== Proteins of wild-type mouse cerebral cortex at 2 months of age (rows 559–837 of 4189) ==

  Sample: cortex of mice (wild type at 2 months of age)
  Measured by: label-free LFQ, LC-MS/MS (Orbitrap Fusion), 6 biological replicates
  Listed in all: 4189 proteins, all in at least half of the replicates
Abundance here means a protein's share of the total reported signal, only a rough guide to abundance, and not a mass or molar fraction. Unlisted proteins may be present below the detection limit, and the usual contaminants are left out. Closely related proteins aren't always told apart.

559. Pi4ka – Phosphatidylinositol 4-kinase alpha: 0.024%
560. Syngr1 – Synaptogyrin-1: 0.024%
561. Rab5a – Ras-related protein Rab-5A: 0.024%
562. Iars2 – Isoleucine--tRNA ligase, mitochondrial: 0.024%
563. Phf24 – PHD finger protein 24: 0.024%
564. Tom1l2 – TOM1-like protein 2: 0.024%
565. Cntnap1 – Contactin-associated protein 1: 0.024%
566. Ogt – UDP-N-acetylglucosamine--peptide N-acetylglucosaminyltransferase 110 kDa subunit: 0.024%
567. Rock2 – Rho-associated protein kinase 2: 0.024%
568. Cd81 – CD81 antigen: 0.024%
569. Eif4h – Eukaryotic translation initiation factor 4H: 0.024%
570. Akap5 – A-kinase anchor protein 5: 0.024%
571. Kif21a – Kinesin-like protein KIF21A: 0.024%
572. Atp5f1d – ATP synthase F(1) complex subunit delta, mitochondrial: 0.024%
573. Sars1 – Serine--tRNA ligase, cytoplasmic: 0.024%
574. Skp1 – S-phase kinase-associated protein 1: 0.024%
575. Psma7 – Proteasome subunit alpha type-7: 0.024%
576. Nbea – Neurobeachin: 0.024%
577. Rap1a – Ras-related protein Rap-1A: 0.024%
578. Ncam2 – Neural cell adhesion molecule 2: 0.023%
579. Scamp1 – Secretory carrier-associated membrane protein 1: 0.023%
580. Syngr3 – Synaptogyrin-3: 0.023%
581. Ptges3 – Prostaglandin E synthase 3: 0.023%
582. Hnrnpm – Heterogeneous nuclear ribonucleoprotein M: 0.023%
583. Adam22 – Disintegrin and metalloproteinase domain-containing protein 22: 0.023%
584. Pcbp1 – Poly(rC)-binding protein 1: 0.023%
585. Mgst3 – Glutathione S-transferase 3, mitochondrial: 0.023%
586. Dhx9 – ATP-dependent RNA helicase A: 0.023%
587. Psmd2 – 26S proteasome non-ATPase regulatory subunit 2: 0.023%
588. Samm50 – Sorting and assembly machinery component 50 homolog: 0.023%
589. Dync1li1 – Cytoplasmic dynein 1 light intermediate chain 1: 0.023%
590. Slc17a7 – Vesicular glutamate transporter 1: 0.023%
591. Rasal1 – RasGAP-activating-like protein 1: 0.023%
592. Sgip1 – SH3-containing GRB2-like protein 3-interacting protein 1: 0.023%
593. Mgll – Monoglyceride lipase: 0.023%
594. Ndufa6 – NADH dehydrogenase [ubiquinone] 1 alpha subcomplex subunit 6: 0.023%
595. Hnrnpr – Heterogeneous nuclear ribonucleoprotein Q: 0.022%
596. Prps1 – Ribose-phosphate pyrophosphokinase 1: 0.022%
597. Anks1b – Ankyrin repeat and sterile alpha motif domain-containing protein 1B: 0.022%
598. Gpd1l – Glycerol-3-phosphate dehydrogenase 1-like protein: 0.022%
599. Iqsec1 – IQ motif and SEC7 domain-containing protein 1: 0.022%
600. Hras – GTPase HRas: 0.022%
601. Abi1 – Abl interactor 1: 0.022%
602. Cd47 – Leukocyte surface antigen CD47: 0.022%
603. Idh2 – Isocitrate dehydrogenase [NADP], mitochondrial: 0.022%
604. Ndufs8 – NADH dehydrogenase [ubiquinone] iron-sulfur protein 8, mitochondrial: 0.022%
605. Psma1 – Proteasome subunit alpha type-1: 0.022%
606. Ncan – Neurocan core protein: 0.022%
607. Rufy3 – Protein RUFY3: 0.022%
608. Eef1b – Elongation factor 1-beta: 0.022%
609. Cdc42 – Cell division control protein 42 homolog: 0.022%
610. Idh1 – Isocitrate dehydrogenase [NADP] cytoplasmic: 0.022%
611. Pygm – Glycogen phosphorylase, muscle form: 0.022%
612. Nrgn – Neurogranin: 0.021%
613. Ndufb8 – NADH dehydrogenase [ubiquinone] 1 beta subcomplex subunit 8, mitochondrial: 0.021%
614. Me3 – NADP-dependent malic enzyme, mitochondrial: 0.021%
615. Wasf1 – Actin-binding protein WASF1: 0.021%
616. Vat1l – Synaptic vesicle membrane protein VAT-1 homolog-like: 0.021%
617. Pgrmc1 – Membrane-associated progesterone receptor component 1: 0.021%
618. Dnajc5 – DnaJ homolog subfamily C member 5: 0.021%
619. Ndufa4 – Cytochrome c oxidase subunit NDUFA4: 0.021%
620. Kiaa0513 – Uncharacterized protein KIAA0513: 0.021%
621. Gprin1 – G protein-regulated inducer of neurite outgrowth 1: 0.021%
622. Anp32a – Acidic leucine-rich nuclear phosphoprotein 32 family member A: 0.021%
623. Dlg1 – Disks large homolog 1: 0.021%
624. Ndrg3 – Protein NDRG3: 0.021%
625. Aldh7a1 – Alpha-aminoadipic semialdehyde dehydrogenase: 0.021%
626. Cttn – Src substrate cortactin: 0.021%
627. Shank3 – SH3 and multiple ankyrin repeat domains protein 3: 0.021%
628. Gnas – Guanine nucleotide-binding protein G(s) subunit alpha isoforms short: 0.021%
629. Psap – Prosaposin: 0.021%
630. Taldo1 – Transaldolase: 0.021%
631. Psma5 – Proteasome subunit alpha type-5: 0.021%
632. Atp8a1 – Phospholipid-transporting ATPase IA: 0.021%
633. Actn2 – Alpha-actinin-2: 0.021%
634. Bpnt1 – 3'(2'),5'-bisphosphate nucleotidase 1: 0.021%
635. Arpc3 – Actin-related protein 2/3 complex subunit 3: 0.021%
636. Hyou1 – Hypoxia up-regulated protein 1: 0.021%
637. Apoe – Apolipoprotein E: 0.021%
638. Lrp1 – Prolow-density lipoprotein receptor-related protein 1: 0.021%
639. Arhgap1 – Rho GTPase-activating protein 1: 0.021%
640. Rpl10a – Large ribosomal subunit protein uL1: 0.02%
641. Dpp10 – Inactive dipeptidyl peptidase 10: 0.02%
642. Acadl – Long-chain specific acyl-CoA dehydrogenase, mitochondrial: 0.02%
643. Aco1 – Cytoplasmic aconitate hydratase: 0.02%
644. Slc6a11 – Sodium- and chloride-dependent GABA transporter 3: 0.02%
645. Slc2a3 – Solute carrier family 2, facilitated glucose transporter member 3: 0.02%
646. Cotl1 – Coactosin-like protein: 0.02%
647. Ptk2b – Protein-tyrosine kinase 2-beta: 0.02%
648. P4hb – Protein disulfide-isomerase: 0.02%
649. Dmtn – Dematin: 0.02%
650. Cend1 – Cell cycle exit and neuronal differentiation protein 1: 0.02%
651. Rpl3 – Large ribosomal subunit protein uL3: 0.02%
652. Tmsb10 – Thymosin beta-10: 0.02%
653. Mapre2 – Microtubule-associated protein RP/EB family member 2: 0.02%
654. Usp9x – Ubiquitin carboxyl-terminal hydrolase 9X: 0.02%
655. Csrp1 – Cysteine and glycine-rich protein 1: 0.02%
656. Rps4x – Small ribosomal subunit protein eS4: 0.02%
657. Grm3 – Metabotropic glutamate receptor 3: 0.02%
658. Glod4 – Glyoxalase domain-containing protein 4: 0.02%
659. Psma6 – Proteasome subunit alpha type-6: 0.02%
660. Adh5 – Alcohol dehydrogenase class-3: 0.02%
661. Coro1c – Coronin-1C: 0.02%
662. Gdap1 – Ganglioside-induced differentiation-associated protein 1: 0.02%
663. Cnrip1 – CB1 cannabinoid receptor-interacting protein 1: 0.02%
664. Ola1 – Obg-like ATPase 1: 0.02%
665. Atp5mg – ATP synthase F(0) complex subunit g, mitochondrial: 0.02%
666. Icam5 – Intercellular adhesion molecule 5: 0.02%
667. Myl12b – Myosin regulatory light chain 12B: 0.02%
668. Rpl6 – Large ribosomal subunit protein eL6: 0.02%
669. Ddx1 – ATP-dependent RNA helicase DDX1: 0.02%
670. Psma4 – Proteasome subunit alpha type-4: 0.02%
671. Ptpa – Serine/threonine-protein phosphatase 2A activator: 0.02%
672. Ctsb – Cathepsin B: 0.02%
673. Cdk5 – Cyclin-dependent kinase 5: 0.019%
674. Cyb5r3 – NADH-cytochrome b5 reductase 3: 0.019%
675. Ddt – D-dopachrome decarboxylase: 0.019%
676. Kcnab2 – Voltage-gated potassium channel subunit beta-2: 0.019%
677. Ppid – Peptidyl-prolyl cis-trans isomerase D: 0.019%
678. Add3 – Gamma-adducin: 0.019%
679. Lap3 – Cytosol aminopeptidase: 0.019%
680. Cask – Peripheral plasma membrane protein CASK: 0.019%
681. Myo18a – Unconventional myosin-XVIIIa: 0.019%
682. Slc4a10 – Sodium-driven chloride bicarbonate exchanger: 0.019%
683. Clasp2 – CLIP-associating protein 2: 0.019%
684. Dynll2 – Dynein light chain 2, cytoplasmic: 0.019%
685. Rplp0 – Large ribosomal subunit protein uL10: 0.019%
686. Itpr1 – Inositol 1,4,5-trisphosphate-gated calcium channel ITPR1: 0.019%
687. Tubb2b – Tubulin beta-2B chain: 0.019%
688. Ppme1 – Protein phosphatase methylesterase 1: 0.018%
689. Ndufa13 – NADH dehydrogenase [ubiquinone] 1 alpha subcomplex subunit 13: 0.018%
690. Ppp2r5d – Serine/threonine-protein phosphatase 2A 56 kDa regulatory subunit: 0.018%
691. Hsd17b10 – 3-hydroxyacyl-CoA dehydrogenase type-2: 0.018%
692. Cops4 – COP9 signalosome complex subunit 4: 0.018%
693. Gpr158 – Metabotropic glycine receptor: 0.018%
694. Actr3b – Actin-related protein 3B: 0.018%
695. S100a1 – Protein S100-A1: 0.018%
696. H1-4 – Histone H1.4: 0.018%
697. Ppm1h – Protein phosphatase 1H: 0.018%
698. St13 – Hsc70-interacting protein: 0.018%
699. Srr – Serine racemase: 0.018%
700. Rap2b – Ras-related protein Rap-2b: 0.018%
701. Pls3 – Plastin-3: 0.018%
702. Gdap1l1 – Ganglioside-induced differentiation-associated protein 1-like 1: 0.018%
703. Anxa7 – Annexin A7: 0.018%
704. Ipo5 – Importin-5: 0.018%
705. Dbnl – Drebrin-like protein: 0.018%
706. Snap47 – Synaptosomal-associated protein 47: 0.018%
707. Ndufa2 – NADH dehydrogenase [ubiquinone] 1 alpha subcomplex subunit 2: 0.018%
708. Rps12 – Small ribosomal subunit protein eS12: 0.018%
709. Erc2 – ERC protein 2: 0.018%
710. Rpl5 – Large ribosomal subunit protein uL18: 0.018%
711. Cadm1 – Cell adhesion molecule 1: 0.018%
712. Arhgef2 – Rho guanine nucleotide exchange factor 2: 0.018%
713. Nars1 – Asparagine--tRNA ligase, cytoplasmic: 0.018%
714. Lonp1 – Lon protease homolog, mitochondrial: 0.018%
715. Ap2s1 – AP-2 complex subunit sigma: 0.018%
716. Psma3 – Proteasome subunit alpha type-3: 0.018%
717. Tardbp – TAR DNA-binding protein 43: 0.018%
718. Abr – Active breakpoint cluster region-related protein: 0.018%
719. Ryr2 – Ryanodine receptor 2: 0.017%
720. H1-0 – Histone H1.0: 0.017%
721. Trim2 – Tripartite motif-containing protein 2: 0.017%
722. Rab3c – Ras-related protein Rab-3C: 0.017%
723. Septin9 – Septin-9: 0.017%
724. Rps7 – Small ribosomal subunit protein eS7: 0.017%
725. Actr1b – Beta-centractin: 0.017%
726. Lmna – Prelamin-A/C: 0.017%
727. Kif2a – Kinesin-like protein KIF2A: 0.017%
728. Celf2 – CUGBP Elav-like family member 2: 0.017%
729. Acat2 – Acetyl-CoA acetyltransferase, cytosolic: 0.017%
730. Flot1 – Flotillin-1: 0.017%
731. Lancl1 – Glutathione S-transferase LANCL1: 0.017%
732. Acsbg1 – Long-chain-fatty-acid--CoA ligase ACSBG1: 0.017%
733. Cldn11 – Claudin-11: 0.017%
734. Rab10 – Ras-related protein Rab-10: 0.017%
735. Gmfb – Glia maturation factor beta: 0.017%
736. Pdhx – Pyruvate dehydrogenase protein X component, mitochondrial: 0.017%
737. Cox7a2 – Cytochrome c oxidase subunit 7A2, mitochondrial: 0.017%
738. Wars1 – Tryptophan--tRNA ligase, cytoplasmic: 0.017%
739. Sh3bgrl3 – SH3 domain-binding glutamic acid-rich-like protein 3: 0.017%
740. Rpn1 – Dolichyl-diphosphooligosaccharide--protein glycosyltransferase subunit 1: 0.017%
741. Ppp1ca – Serine/threonine-protein phosphatase PP1-alpha catalytic subunit: 0.017%
742. Rala – Ras-related protein Ral-A: 0.017%
743. Uqcrq – Cytochrome b-c1 complex subunit 8: 0.017%
744. Pacs1 – Phosphofurin acidic cluster sorting protein 1: 0.017%
745. Eprs1 – Bifunctional glutamate/proline--tRNA ligase: 0.017%
746. Nrxn1 – Neurexin-1: 0.017%
747. Cttnbp2 – Cortactin-binding protein 2: 0.017%
748. Rps19 – Small ribosomal subunit protein eS19: 0.017%
749. Pdia6 – Protein disulfide-isomerase A6: 0.016%
750. Grin1 – Glutamate receptor ionotropic, NMDA 1: 0.016%
751. Prrt2 – Proline-rich transmembrane protein 2: 0.016%
752. Adap1 – ArfGAP with dual PH domains 1: 0.016%
753. Epn1 – Epsin-1: 0.016%
754. Rpl7 – Large ribosomal subunit protein uL30: 0.016%
755. Reep5 – Receptor expression-enhancing protein: 0.016%
756. S100b – Protein S100-B: 0.016%
757. Lgalsl – Galectin-related protein: 0.016%
758. Ppp5c – Serine/threonine-protein phosphatase 5: 0.016%
759. Slc6a1 – Sodium- and chloride-dependent GABA transporter 1: 0.016%
760. Macroh2a1 – Core histone macro-H2A.1: 0.016%
761. Nrxn3 – Neurexin-3: 0.016%
762. Dlg3 – Disks large homolog 3: 0.016%
763. Mapk3 – Mitogen-activated protein kinase 3: 0.016%
764. Cox6c – Cytochrome c oxidase subunit 6C: 0.016%
765. Pgd – 6-phosphogluconate dehydrogenase, decarboxylating: 0.016%
766. Ctnnd2 – Catenin delta-2: 0.016%
767. Etfb – Electron transfer flavoprotein subunit beta: 0.016%
768. Flot2 – Flotillin-2: 0.016%
769. Ndufb4 – NADH dehydrogenase [ubiquinone] 1 beta subcomplex subunit 4: 0.016%
770. Hnrnpul2 – Heterogeneous nuclear ribonucleoprotein U-like protein 2: 0.016%
771. Fbxl16 – F-box/LRR-repeat protein 16: 0.016%
772. Ttyh1 – Protein tweety homolog 1: 0.016%
773. Arl8a – ADP-ribosylation factor-like protein 8A: 0.016%
774. Vapb – Vesicle-associated membrane protein-associated protein B: 0.016%
775. Git1 – ARF GTPase-activating protein GIT1: 0.016%
776. Psmc5 – 26S proteasome regulatory subunit 8: 0.016%
777. Osbpl1a – Oxysterol-binding protein-related protein 1: 0.016%
778. Ndufs6 – NADH dehydrogenase [ubiquinone] iron-sulfur protein 6, mitochondrial: 0.016%
779. Nap1l1 – Nucleosome assembly protein 1-like 1: 0.016%
780. Rgs7 – Regulator of G-protein signaling 7: 0.016%
781. Hnrnpc – Heterogeneous nuclear ribonucleoproteins C1/C2: 0.016%
782. Rpl23 – Large ribosomal subunit protein uL14: 0.016%
783. Rpl10/Rpl10l – Large ribosomal subunit protein uL16: 0.016%
784. Psmd13 – 26S proteasome non-ATPase regulatory subunit 13: 0.016%
785. Arfgap1 – ADP-ribosylation factor GTPase-activating protein 1: 0.016%
786. Vcl – Vinculin: 0.016%
787. Psmb1 – Proteasome subunit beta type-1: 0.015%
788. Rogdi – Protein rogdi homolog: 0.015%
789. Ppm1e – Protein phosphatase 1E: 0.015%
790. Ddx3x/D1Pas1 – ATP-dependent RNA helicase DDX3X: 0.015%
791. Ndufb5 – NADH dehydrogenase [ubiquinone] 1 beta subcomplex subunit 5, mitochondrial: 0.015%
792. Nono – Non-POU domain-containing octamer-binding protein: 0.015%
793. Grb2 – Growth factor receptor-bound protein 2: 0.015%
794. Cpe – Carboxypeptidase E: 0.015%
795. Ndufc2 – NADH dehydrogenase [ubiquinone] 1 subunit C2: 0.015%
796. Dusp3 – Dual specificity protein phosphatase 3: 0.015%
797. Lmnb1 – Lamin-B1: 0.015%
798. Npm1 – Nucleophosmin: 0.015%
799. Strap – Serine-threonine kinase receptor-associated protein: 0.015%
800. Ckap5 – Cytoskeleton-associated protein 5: 0.015%
801. Gmps – GMP synthase [glutamine-hydrolyzing]: 0.015%
802. Thop1 – Thimet oligopeptidase: 0.015%
803. Ngef – Ephexin-1: 0.015%
804. Ubqln2 – Ubiquilin-2: 0.015%
805. Spr – Sepiapterin reductase: 0.015%
806. Ap3m2 – AP-3 complex subunit mu-2: 0.015%
807. Ptprd – Receptor-type tyrosine-protein phosphatase delta: 0.015%
808. Klc1 – Kinesin light chain 1: 0.015%
809. Scamp5 – Secretory carrier-associated membrane protein 5: 0.015%
810. Nme1 – Nucleoside diphosphate kinase A: 0.015%
811. Uqcrh – Cytochrome b-c1 complex subunit 6, mitochondrial: 0.015%
812. Pcdh1 – Protocadherin 1: 0.015%
813. Rtcb – RNA-splicing ligase RtcB homolog: 0.015%
814. Pip4k2b – Phosphatidylinositol 5-phosphate 4-kinase type-2 beta: 0.015%
815. Prnp – Major prion protein: 0.015%
816. Gsk3b – Glycogen synthase kinase-3 beta: 0.015%
817. Ndufa7 – NADH dehydrogenase [ubiquinone] 1 alpha subcomplex subunit 7: 0.015%
818. Naxe – NAD(P)H-hydrate epimerase: 0.015%
819. Gucy1b1 – Guanylate cyclase soluble subunit beta-1: 0.015%
820. Ndufs5 – NADH dehydrogenase [ubiquinone] iron-sulfur protein 5: 0.015%
821. Vcan – Versican core protein: 0.015%
822. Rps16 – Small ribosomal subunit protein uS9: 0.015%
823. Cfl2 – Cofilin-2: 0.015%
824. Cops2 – COP9 signalosome complex subunit 2: 0.015%
825. Ube2o – (E3-independent) E2 ubiquitin-conjugating enzyme UBE2O: 0.014%
826. Me1 – NADP-dependent malic enzyme: 0.014%
827. Prep – Prolyl endopeptidase: 0.014%
828. Auh – Methylglutaconyl-CoA hydratase, mitochondrial: 0.014%
829. Agk – Acylglycerol kinase, mitochondrial: 0.014%
830. Gk – Glycerol kinase: 0.014%
831. Ap1g1 – AP-1 complex subunit gamma-1: 0.014%
832. Ndufb7 – NADH dehydrogenase [ubiquinone] 1 beta subcomplex subunit 7: 0.014%
833. Grin2b – Glutamate receptor ionotropic, NMDA 2B: 0.014%
834. Mcu – Calcium uniporter protein, mitochondrial: 0.014%
835. Ivd – Isovaleryl-CoA dehydrogenase, mitochondrial: 0.014%
836. Srsf3 – Serine/arginine-rich splicing factor 3: 0.014%
837. Cyb5b – Cytochrome b5 type B: 0.014%